# Cyclin-dependent kinase 13 (Cdk13) in Rattus norvegicus

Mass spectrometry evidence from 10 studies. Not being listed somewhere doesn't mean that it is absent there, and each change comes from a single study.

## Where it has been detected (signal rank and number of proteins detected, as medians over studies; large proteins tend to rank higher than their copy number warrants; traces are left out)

- R28 cells | rank 2000 of 4200 (1 study)
- INS-1E cells | rank 3500 of 10000 (1 study)
- spermatocytes | rank 2800 of 4300 (1 study)
- heart primordium | rank 3900 of 7200 (1 study)
- Sertoli cells | rank 3100 of 4400 (1 study)
- cultured neuronal cells | rank 3700 of 6300 (1 study)
- neurointermediate lobe of pituitary | rank 4400 of 7800 (1 study)
- primitive heart tube | rank 4400 of 7100 (1 study)
- spinal cord | rank 4500 of 7100 (1 study)
- bone marrow mesenchymal stromal cells | rank 4700 of 7300 (1 study)

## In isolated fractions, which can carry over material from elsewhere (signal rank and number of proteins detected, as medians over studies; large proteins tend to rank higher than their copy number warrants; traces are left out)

- L6 myoblasts, membranes | rank 1200 of 6200 (1 study)
- INS-1E cells, nucleus | rank 1700 of 9300 (1 study)
- INS-1E cells, membranes | rank 1800 of 9300 (1 study)

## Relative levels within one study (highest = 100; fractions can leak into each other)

- fractions of INS-1E cells: nucleus 100, membranes 74, whole 31, cytoplasm 2

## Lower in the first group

- 3 days of differentiation vs undifferentiated myoblasts [membrane-enriched fraction of rat L6 myoblast cell line differentiated into myotubes]: 1.8× (n=3)
- 7-day myotubes vs undifferentiated myoblasts [membrane-enriched fraction of rat L6 myoblast cell line differentiated into myotubes]: 2.3× (n=3)

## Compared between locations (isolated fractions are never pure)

- cytoplasm vs total lysate [Rattus norvegicus INS-1E cells]: 15× lower (n=3)
- membrane fraction vs total lysate [Rattus norvegicus INS-1E cells]: 2× higher (n=3)
- nucleus vs total lysate [Rattus norvegicus INS-1E cells]: 3.1× higher (n=3)

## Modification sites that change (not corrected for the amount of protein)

- S318 phosphorylation (F1M1X9): myocardial hypertrophy and fibrosis model vs control [rat cardiac cells in an in vitro model of myocardial hypertrophy and fibrosis]: 1.8× higher (n=3)
- S326 phosphorylation (F1M1X9): myocardial hypertrophy and fibrosis model vs control [rat cardiac cells in an in vitro model of myocardial hypertrophy and fibrosis]: 1.5× higher (n=3)
- T1245 phosphorylation (F1M1X9): myocardial hypertrophy and fibrosis model vs control [rat cardiac cells in an in vitro model of myocardial hypertrophy and fibrosis]: 2.9× lower (n=3)